# E3 ubiquitin-protein ligase RNF170-like protein (DUF 1232) (At1g22510), Arabidopsis thaliana [AT1G22510]

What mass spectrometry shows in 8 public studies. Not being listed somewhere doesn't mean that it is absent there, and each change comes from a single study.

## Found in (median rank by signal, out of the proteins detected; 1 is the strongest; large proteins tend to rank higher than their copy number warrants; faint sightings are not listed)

root; no. 1100 of 7100 (2 studies, 490 to 1700)
leaf epidermis; no. 1800 of 3700 (1 study)
leaf epidermis (Arabidopsis thaliana with Fusarium graminearum); no. 2000 of 3600 (1 study)
seed; no. 3100 of 7800 (1 study)
whole plant; no. 4800 of 10000 (1 study)

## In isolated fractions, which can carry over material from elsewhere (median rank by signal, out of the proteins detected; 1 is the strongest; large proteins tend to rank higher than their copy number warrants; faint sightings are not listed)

seed, polysomes; no. 1700 of 6400 (1 study)

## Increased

pNHP1 line vs wild type, in leaves of 28-day-old Arabidopsis thaliana plants: 1.9× (n=3)
pNHP2 line vs wild type, in leaves of 28-day-old Arabidopsis thaliana plants: 1.8× (n=3)
snap33-1 mutant vs wild type, in 12-day-old Arabidopsis thaliana seedlings: 1.7× (n=3)